## PF3D7_0323100 Rab-GAP TBC domain-containing protein in Plasmodium falciparum [O97299]

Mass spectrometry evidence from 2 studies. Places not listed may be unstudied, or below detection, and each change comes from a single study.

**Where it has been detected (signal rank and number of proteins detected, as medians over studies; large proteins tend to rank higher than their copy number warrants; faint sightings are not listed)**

- cultured cells  #1700 of 4200 (1 study)
- gametocytes  #2100 of 4300 (1 study)

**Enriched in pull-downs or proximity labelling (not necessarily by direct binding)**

- rapalog-induced miniTurbo recruitment to PfVAP vs no rapalog — streptavidin pull-downs from Plasmodium falciparum 3D7 blood-stage parasites expressing 2xFKBP-PfVAP and FRB-miniTurbo — 2.5x (n=3)